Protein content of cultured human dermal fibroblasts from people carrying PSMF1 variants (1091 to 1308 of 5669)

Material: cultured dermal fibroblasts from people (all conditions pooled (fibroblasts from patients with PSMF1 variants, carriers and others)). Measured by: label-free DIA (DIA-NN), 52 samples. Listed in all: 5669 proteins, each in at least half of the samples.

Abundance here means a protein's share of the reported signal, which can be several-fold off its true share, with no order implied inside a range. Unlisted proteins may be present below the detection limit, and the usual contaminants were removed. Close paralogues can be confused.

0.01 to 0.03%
• ACAA2
• ACAT1
• ACO2
• AIMP2
• ALDH18A1
• ALYREF
• AP1G1
• AP1M1
• AP2A2
• APEH
• APPL2
• ARHGAP12
• ARL8A/ARL8B
• ATP5F1E
• ATP6V1H
• BAG3
• BTF3
• BTF3L4
• C11orf68
• CACYBP
• CASP3
• CAV2
• CCN1
• CD248
• CDIPT
• CEMIP
• CEPT1
• CHMP5
• CIRBP
• CLTB
• COL5A3
• COMMD7
• COPS5
• COPZ2
• CORO2B
• CPNE3
• CRKL
• CRYZ
• CTHRC1
• CTNNA2/CTNNA1
• CTNND1
• CUL5
• CYFIP1
• CZIB
• DDAH1
• DECR1
• DEK
• DLD
• DLG1
• DNAH8
• DNM2
• EIF1B/EIF1
• EIF3A
• EIF3B
• EIF3C
• EIF3D
• EIF3J
• EIF3M
• EIF4B
• EIF4G2
• ELAVL1
• EMD
• EML2
• EPDR1
• ESYT1
• ETFB
• ETHE1
• FAT1
• FBLIM1
• FDPS
• FDXR
• FKBP4
• FKBP8
• FLII
• FUS
• GATD3
• GCLM
• GLG1
• GMPPB
• GNA11
• GNAI3
• GNB4
• GSPT1/GSPT2
• GSR
• GSTM1/GSTM2/GSTM4
• GYS1
• HADH
• HARS1
• HEBP1
• HLA-C
• HPRT1
• HSD17B10
• HUWE1
• IDE
• IDH3B
• IFRD1
• IGF2BP2
• IGFBP3
• ILF2
• IMMT
• KHDRBS1
• LAMTOR2
• LGMN
• LMNB1
• LONP1
• LOXL2
• MAP1LC3B2/MAP1LC3B
• MAPK3
• MARS1
• MBNL2/MBNL1
• MCTP2
• ME1
• MECP2
• MOXD1
• MPDU1
• MTAP
• MTCH1
• MTHFD1
• MYH11
• NAA15
• NAGA
• NAPA
• NDRG1
• NDUFB10
• NFKB1
• NHLRC2
• NMT1
• NPC2
• NPTN
• NRP1
• NT5C2
• NUDC
• NUDT21
• NUP205
• OSBP
• PAICS
• PAK2
• PFDN6
• PLOD3
• PLPP3
• PLXNB2
• PMM2
• POFUT1
• PPP4R1
• PREP
• PRKG1
• PRMT1
• PRMT5
• PSMC6
• PSMD5
• PSMD9
• PSME2
• PTGR1
• PTPA
• PUF60
• PURB
• QNG1
• QPRT
• RAB21
• RAB3B
• RAB8A
• RAI14
• RAP1GDS1
• RAP2A/RAP2B/RAP2C
• RASA3
• RBX1
• RCN3
• RDH10
• RECQL
• RMDN3
• RPL36A/RPL36AL
• RUVBL2
• SDHA
• SEC61G
• SEC63
• SERBP1
• SERPINF1
• SGSH
• SLC16A3
• SLC25A1
• SLC25A11
• SLC25A24
• SLC27A1
• SNRPD2
• SNX1
• SNX12
• SNX18
• SRP9
• SSR3
• STAT3
• STT3B
• TANC1
• TES
• TFRC
• TGM2
• TIGAR
• TIPRL
• TM9SF3
• TMA7
• TMED4
• TMED5
• TMEM119
• TNS1
• TOLLIP
• TSN
• TWF2
• TXNL1
• UBAC2
• UBE2K
• UFD1
• UPF1
• UQCRC1
• USP34
• VAPB
• VASN
• VPS35L
• VTA1
• YBX1